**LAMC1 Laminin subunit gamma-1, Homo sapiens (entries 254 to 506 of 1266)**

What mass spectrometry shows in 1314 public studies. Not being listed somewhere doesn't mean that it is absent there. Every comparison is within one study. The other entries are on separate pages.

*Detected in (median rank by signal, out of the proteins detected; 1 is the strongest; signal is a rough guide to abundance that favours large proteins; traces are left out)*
- RD cells (Homo sapiens with Enterovirus A71)	rank 510 of 2600 (1 study)
- H4 cells	rank 720 of 5100 (1 study)
- urine	rank 390 of 1500 (9 studies, middle half 320 to 690)
- osteosarcoma cells	rank 850 of 7100 (1 study)
- type 1 skeletal muscle fibers	rank 440 of 1900 (1 study)
- Caco-2 cells (Homo sapiens with Severe acute respiratory syndrome coronavirus 2)	rank 730 of 5100 (4 studies, 460 to 1400)
- H4 neuroglioma cells	rank 610 of 3500 (1 study)
- urothelial cells (Homo sapiens with BK polyomavirus)	rank 900 of 7500 (1 study)
- dental pulp stem cells	rank 690 of 4400 (1 study)
- type 2 skeletal muscle fibers	rank 460 of 1900 (1 study)
- perirhinal cortex	rank 740 of 4900 (1 study)
- skeletal muscle fibers	rank 490 of 2200 (7 studies, 220 to 1600)
- pancreas	rank 540 of 2600 (7 studies, 150 to 1400)
- peritoneum	rank 190 of 320 (1 study)
- WM-266-4 cells	rank 530 of 2500 (1 study)
- A375R cells	rank 800 of 5600 (1 study)
- 1411H cells	rank 490 of 2100 (1 study)
- lung endothelial cells	rank 1000 of 8500 (1 study)
- OE33 cells	rank 810 of 5500 (1 study)
- lens	rank 340 of 980 (1 study)
- colon goblet cells	rank 900 of 6800 (1 study)
- TIG-3 cells	rank 900 of 6700 (1 study)
- carotid artery	rank 510 of 2200 (1 study)
- gastric tumor tissue immune cells	rank 450 of 1600 (1 study)
- alveoli	rank 410 of 1400 (1 study)
- embryonic stem cells	rank 930 of 7100 (6 studies, 220 to 2800)
- A375 cells	rank 840 of 5800 (15 studies, middle half 660 to 1700)
- cerebral organoids	rank 890 of 6500 (6 studies, 34 to 3300)
- colorectal tumor	rank 710 of 4000 (5 studies, 340 to 1000)
- NLF cells	rank 670 of 3600 (1 study)
- induced pluripotent stem cells	rank 960 of 7200 (19 studies, middle half 640 to 1300)
- SKOV3-IP1 cells	rank 900 of 6300 (1 study)
- transplanted colon organoids	rank 780 of 4700 (1 study)
- SNU-423 cells	rank 930 of 6600 (1 study)
- prostate tumor orthograft (Homo sapiens with Mus musculus)	rank 590 of 2700 (1 study)
- bronchoalveolar lavage fluid (Homo sapiens with Severe acute respiratory syndrome coronavirus 2)	rank 310 of 720 (1 study)
- GAMG cells	rank 960 of 7000 (2 studies, 710 to 1200)
- hTERT-BJ-5ta fibroblasts	rank 560 of 2300 (1 study)
- soleus muscle	rank 800 of 4700 (2 studies, 480 to 1100)
- NCI-H1568 cells	rank 990 of 7200 (1 study)
- OECM-1 cells	rank 960 of 6700 (1 study)
- melanoma	rank 1000 of 7300 (3 studies, 250 to 1300)
- iPSC-derived neural cells	rank 1100 of 8300 (1 study)
- tumor pericytes	rank 890 of 5600 (1 study)
- brainstem organoids	rank 660 of 3000 (1 study)
- liver metastasis	rank 1000 of 7000 (1 study)
- oral squamous cell carcinoma	rank 810 of 4600 (1 study)
- neural stem cells	rank 1100 of 8400 (2 studies, 500 to 1700)
- intestine	rank 590 of 2400 (2 studies, 420 to 750)
- telencephalic organoids	rank 930 of 5900 (1 study)
- Huh7 cells (Homo sapiens with MERS coronavirus)	rank 1000 of 6900 (1 study)
- Huh7 cells (Homo sapiens with SARS coronavirus)	rank 970 of 6500 (1 study)
- H460 cells	rank 670 of 3000 (1 study)
- A-498 cells	rank 890 of 5300 (2 studies, 810 to 980)
- cervical squamous cell carcinoma cells	rank 970 of 6300 (1 study)
- bone marrow mesenchymal progenitor cells	rank 720 of 3500 (1 study)
- kidney endothelial cells	rank 1100 of 8500 (1 study)
- brain endothelial cells	rank 1100 of 8500 (1 study)
- Caco-2 cells	rank 900 of 5200 (5 studies, 630 to 1900)
- right ventricle myocardium	rank 640 of 2600 (1 study)
- brainstem	rank 790 of 4000 (1 study)
- myoblasts (Homo sapiens with Zika virus)	rank 720 of 3300 (1 study)
- placenta	rank 500 of 1600 (3 studies, 100 to 500)
- SU.86.86 cells	rank 1100 of 7900 (1 study)
- distal colon	rank 500 of 1600 (1 study)
- pheochromocytoma cells	rank 760 of 3600 (1 study)
- proximal colon	rank 500 of 1600 (1 study)
- ovary	rank 760 of 3600 (2 studies, 530 to 990)
- CuFi-5 cells	rank 770 of 3700 (1 study)
- teratoma	rank 750 of 3400 (1 study)
- 786-O cells	rank 420 of 1100 (2 studies, 340 to 500)
- cardiac fibroblasts	rank 720 of 3200 (2 studies, 480 to 970)
- QH cells	rank 760 of 3500 (1 study)
- olfactory bulb	rank 710 of 3000 (2 studies)
- fibroblasts	rank 980 of 5700 (6 studies, 220 to 1400)
- HCA2 fibroblasts	rank 570 of 2000 (1 study)
- dermal lymphatic endothelial cells	rank 880 of 4600 (1 study)
- PEO1 cells	rank 1000 of 6300 (1 study)
- brown adipocytes	rank 720 of 3100 (1 study)
- feces	rank 320 of 610 (1 study)
- substantia nigra	rank 930 of 5000 (2 studies, 630 to 1200)
- wound fluid	rank 360 of 750 (1 study)
- lung alveoli	rank 540 of 1700 (1 study)
- Calu-3 cells	rank 1100 of 7400 (2 studies, 490 to 1800)
- infrarenal aorta	rank 650 of 2300 (1 study)
- HFF-1 cells (Homo sapiens with Monkeypox virus)	rank 740 of 3000 (1 study)
- dermal fibroblasts	rank 990 of 5300 (10 studies, middle half 940 to 1600)
- surgical drain fluid	rank 560 of 1700 (1 study)
- umbilical vein endothelial cells	rank 1000 of 5600 (4 studies, 510 to 1200)
- UPMM3 cells	rank 780 of 3200 (1 study)
- diffuse intrinsic pontine glioma cells	rank 840 of 3800 (1 study)
- MO3.13 cells	rank 610 of 2000 (3 studies, 530 to 850)
- WI-38 cells	rank 690 of 2500 (1 study)
- EA.hy926 cells	rank 1200 of 7900 (2 studies, 950 to 1500)
- bone marrow mesenchymal stromal cells	rank 970 of 4800 (2 studies, 850 to 1100)
- esophagus	rank 810 of 3400 (5 studies, 460 to 2300)
- NCH82 cells	rank 710 of 2600 (1 study)
- BT12 cells	rank 680 of 2400 (1 study)
- seminal vesicle	rank 600 of 1800 (1 study)
- ascending colon	rank 670 of 2300 (1 study)
- meibomian gland carcinoma cells	rank 870 of 3800 (1 study)
- podocytes	rank 730 of 2700 (2 studies, 500 to 960)
- iPSC-derived midbrain progenitor cells	rank 1200 of 6700 (1 study)
- LPS141 cells	rank 1200 of 6600 (1 study)
- menstrual blood-derived mesenchymal stem cells	rank 510 of 1300 (1 study)
- HepG2 cells	rank 1100 of 5800 (21 studies, middle half 620 to 1800)
- synovial fibroblasts	rank 920 of 4100 (2 studies, 680 to 1200)
- IMR-90 cells	rank 1200 of 7500 (1 study)
- aortic smooth muscle cells	rank 1000 of 5300 (1 study)
- HUVEC	rank 1100 of 6000 (7 studies, 540 to 2200)
- olfactory neuroepithelial cells	rank 790 of 2900 (1 study)
- liver spheroids	rank 1100 of 5900 (1 study)
- MEL202 R625G-DEG cells	rank 1300 of 7900 (1 study)
- epidermis	rank 750 of 2600 (1 study)
- cerebrospinal fluid	rank 460 of 990 (14 studies, middle half 310 to 550)
- RCC4 cells	rank 1200 of 6300 (1 study)
- skull bone marrow	rank 970 of 4300 (1 study)
- LX-2 cells	rank 1300 of 7300 (2 studies, 1200 to 1300)
- giant cell tumor of bone cells	rank 1300 of 7000 (1 study)
- iPSC-derived skeletal muscle cells	rank 510 of 1200 (1 study)
- gastric cancer cell lines	rank 1300 of 7500 (1 study)
- SW1990 cells	rank 1300 of 7000 (1 study)
- mural thrombus	rank 630 of 1700 (1 study)
- melanoma tumor	rank 790 of 2700 (1 study)
- SNU-475 cells	rank 480 of 1000 (1 study)
- terminal ileum	rank 590 of 1500 (1 study)
- SK-HEP-1 cells	rank 920 of 3600 (1 study)
- ARPE-19 cells	rank 1200 of 6600 (2 studies, 540 to 1900)
- HUVEC-CS cells	rank 1200 of 5900 (1 study)
- jejunal enteroids	rank 1300 of 6700 (1 study)
- coronary artery endothelial cells	rank 970 of 3900 (4 studies, 390 to 1200)
- lung microvascular endothelial cells	rank 1100 of 4600 (1 study)
- cancer-associated fibroblasts	rank 1300 of 6700 (2 studies, 260 to 2300)
- BJ fibroblasts	rank 790 of 2500 (1 study)
- myoblasts	rank 820 of 2700 (2 studies, 730 to 910)
- NT2 cells	rank 1200 of 6100 (2 studies, 390 to 2100)
- skin fibroblasts	rank 1000 of 4100 (9 studies, middle half 880 to 1200)
- KBM-7 cells	rank 1400 of 7500 (1 study)
- spleen	rank 910 of 3200 (1 study)
- Calu-3 cells (Homo sapiens with Severe acute respiratory syndrome coronavirus 2)	rank 1400 of 7400 (4 studies, 910 to 2000)
- LM2 cells	rank 1400 of 7400 (1 study)
- ECRF24 cells	rank 930 of 3300 (1 study)
- SK-N-SH cells (Homo sapiens with Japanese encephalitis virus)	rank 920 of 3200 (1 study)
- HAP1 cells	rank 1400 of 7100 (10 studies, middle half 840 to 2300)
- A549 cells (Homo sapiens with Severe acute respiratory syndrome coronavirus 2)	rank 1300 of 6000 (2 studies, 1200 to 1400)
- abdominal aorta	rank 400 of 600 (1 study)
- mature scar	rank 620 of 1400 (1 study)
- pluripotent stem cells	rank 1300 of 5600 (1 study)
- aortic valve	rank 1100 of 3800 (1 study)
- PNT1A cells	rank 1200 of 5300 (1 study)
- aqueous humor	rank 660 of 1500 (2 studies, 540 to 780)
- anus	rank 860 of 2600 (1 study)
- brain	rank 1200 of 5100 (3 studies, 1000 to 2200)
- MDA-MB-435 cells	rank 770 of 2000 (1 study)
- epidermis of skin equivalent	rank 1000 of 3700 (1 study)
- vertebra	rank 1300 of 5700 (1 study)
- HFF cells infected with parasites (Toxoplasma gondii with Homo sapiens)	rank 1100 of 4000 (1 study)
- pancreatic stellate cells	rank 890 of 2600 (2 studies, 500 to 1300)
- sonicate fluid	rank 910 of 2700 (1 study)
- OKF6/TERT1 cells	rank 1100 of 4100 (1 study)
- cytotrophoblast progenitor cells	rank 950 of 2900 (1 study)
- OV231 cells	rank 1500 of 7200 (1 study)
- neural progenitor cells	rank 1300 of 5700 (5 studies, 430 to 3000)
- glioblastoma stem cells	rank 960 of 2900 (2 studies, 860 to 1100)
- Huh7 cells	rank 1500 of 7200 (11 studies, middle half 1000 to 2400)
- AC16 cells (Homo sapiens with Severe acute respiratory syndrome coronavirus 2)	rank 1200 of 4400 (1 study)
- AGS cells	rank 1300 of 5300 (3 studies, 1200 to 2300)
- SaOS-2 cells	rank 1300 of 5400 (2 studies, 1200 to 1400)
- neuroepithelial stem cells	rank 1000 of 3200 (1 study)
- HepAD38 cells	rank 1200 of 4400 (1 study)
- bone marrow stromal cells	rank 960 of 2800 (2 studies, 910 to 1000)
- BT40 cells	rank 1200 of 4600 (1 study)
- adipose-derived stem cells	rank 1000 of 3100 (1 study)
- cancer cell lines	rank 1500 of 6900 (2 studies, 1000 to 2000)
- HD-MB03 cells	rank 1200 of 4300 (2 studies, 900 to 1500)
- SUM159PT cells	rank 1400 of 6000 (4 studies, 620 to 4200)
- HBEC3-KT cells	rank 1300 of 4600 (1 study)
- fibroblasts (Homo sapiens with human cytomegalovirus)	rank 1500 of 6600 (1 study)
- SK-N-SH cells (Homo sapiens with West Nile virus)	rank 1100 of 3200 (1 study)
- AC16 cells	rank 1500 of 6500 (2 studies)
- Hs 766T cells	rank 920 of 2400 (2 studies, 520 to 1300)
- gingival epithelial cells	rank 640 of 1100 (1 study)
- JHOC-5 cells	rank 1600 of 6900 (2 studies, 1300 to 1800)
- white matter	rank 1100 of 3100 (4 studies, 560 to 1700)
- 293T cells	rank 1700 of 7600 (1 study)
- 293T cells (Homo sapiens with Severe acute respiratory syndrome coronavirus 2)	rank 1700 of 7600 (1 study)
- VM-Cub-1 cells	rank 940 of 2400 (1 study)
- Panc 10.05 cells	rank 1400 of 5500 (1 study)
- U-87 MG cells	rank 1700 of 7400 (3 studies, 1500 to 2000)
- neuroblastoma cells	rank 1200 of 3800 (1 study)
- blood platelets	rank 1200 of 3700 (2 studies, 730 to 1600)
- CHME3 cells	rank 1200 of 3800 (1 study)
- tonsil	rank 1200 of 3600 (2 studies, 880 to 1500)
- H441 cells	rank 1700 of 7600 (3 studies, 1200 to 3000)
- THP-1 macrophages (Homo sapiens with Vaccinia virus)	rank 1700 of 7200 (1 study)
- HFF-1 cells	rank 1400 of 4700 (4 studies, 510 to 2600)
- MDA-MB-231-LM2 cells	rank 1500 of 5600 (1 study)
- duodenum	rank 730 of 1300 (2 studies, 580 to 890)
- A549 cells	rank 1600 of 6300 (26 studies, middle half 1400 to 2700)
- HaCaT cells	rank 1900 of 8400 (3 studies, 1500 to 3500)
- Ishikawa cells	rank 1500 of 5400 (2 studies, 1000 to 1900)
- iPS cells	rank 1300 of 3800 (4 studies, 1100 to 2100)
- SCaBER cells	rank 1500 of 5400 (1 study)
- NCI-H838 cells	rank 1100 of 3100 (1 study)
- mammary epithelial and breast cancer cell lines	rank 1300 of 4300 (1 study)
- foreskin fibroblasts	rank 1100 of 3000 (3 studies, 200 to 1600)
- 2102Ep cells	rank 1200 of 3200 (1 study)
- SK-MEL-28 cells	rank 2100 of 11000 (1 study)
- sperm	rank 1400 of 4500 (6 studies, 1300 to 2400)
- cerebellum	rank 1300 of 3700 (3 studies, 760 to 1700)
- epithelium overlying fibroblastic foci	rank 1000 of 2500 (1 study)
- endometrium	rank 1300 of 4000 (1 study)
- bladder cancer cell lines	rank 1500 of 4900 (1 study)
- neurons	rank 1600 of 5800 (1 study)
- myotubes	rank 1000 of 2500 (3 studies, 330 to 1800)
- SiHa cells (Homo sapiens with Human papillomavirus type 16)	rank 1300 of 3900 (1 study)
- A549 cells (Homo sapiens with Human adenovirus C serotype 5)	rank 1600 of 5600 (1 study)
- SK-N-BE(2)-C cells	rank 1500 of 4700 (1 study)
- OVCAR-8 cells	rank 1700 of 6300 (2 studies, 1400 to 2000)
- LNCaP AI cells	rank 1800 of 6700 (1 study)
- A549 cells (Homo sapiens with Influenza A virus)	rank 2000 of 8600 (3 studies, 1900 to 2300)
- dermal microvascular endothelial cells	rank 1800 of 6700 (2 studies, 340 to 3200)
- luminal progenitor cells	rank 1700 of 5800 (1 study)
- LNCaP cells	rank 1500 of 5000 (8 studies, middle half 1300 to 2500)
- glioma stem cells	rank 1800 of 7000 (3 studies, 1100 to 2600)
- PANC-1 and stellate cell co-culture	rank 1000 of 2200 (1 study)
- Huh7 xenograft tumor (Homo sapiens with Mus musculus)	rank 1500 of 4400 (1 study)
- iPSC-derived podocytes	rank 1300 of 3400 (1 study)
- HaCaT cells (Homo sapiens with Human alphaherpesvirus 1)	rank 1700 of 5800 (1 study)
- NCI-H1650 cells	rank 1300 of 3300 (1 study)
- pelvis	rank 1600 of 5400 (1 study)
- cerebral cortex	rank 1600 of 5500 (5 studies, 790 to 2700)
- D283 Med cells	rank 2200 of 9600 (1 study)
- liver	rank 1600 of 4900 (15 studies, middle half 960 to 2100)
- stem cell-derived cerebral organoids	rank 1700 of 5600 (1 study)
- SK-N-SH cells (Homo sapiens with Severe acute respiratory syndrome coronavirus 2)	rank 1500 of 4600 (1 study)
- blastocyst	rank 1700 of 5800 (1 study)
- SK-N-SH cells	rank 1300 of 3300 (1 study)
- HPAC cells	rank 1500 of 4300 (2 studies, 1200 to 1800)
- PSN1 cells	rank 2200 of 8900 (1 study)
- testicular peritubular cells	rank 1200 of 2600 (2 studies, 720 to 1600)
- OVSAHO cells	rank 1600 of 5000 (1 study)
- ERα-CALUX cells	rank 1600 of 4700 (1 study)
- CHP-212 cells	rank 1000 of 1900 (1 study)
- stem cell-derived islets	rank 1600 of 4700 (1 study)
- Purkinje cells	rank 1400 of 3400 (1 study)
- BLM cells	rank 2100 of 7700 (1 study)
- BE(2)-C cells	rank 1700 of 5400 (2 studies, 1500 to 2000)
- HBLAK cells	rank 1200 of 2400 (1 study)
- COR-L24 cells	rank 2200 of 8500 (1 study)
- gingiva	rank 890 of 1400 (1 study)
- pancreatic cancer cell lines	rank 1400 of 3500 (1 study)
- TT cells	rank 2100 of 8100 (1 study)